Macaca fascicularis Cytoplasmic FMR1-interacting protein (CYFIP1) [A0A2K5WNA6]

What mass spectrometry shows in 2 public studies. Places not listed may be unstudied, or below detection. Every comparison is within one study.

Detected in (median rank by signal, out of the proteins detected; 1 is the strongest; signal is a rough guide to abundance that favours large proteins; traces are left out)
spinal cord  rank 1700 of 5200 (1 study)
liver  rank 1600 of 4300 (1 study)
cerebral cortex  rank 2200 of 5300 (1 study)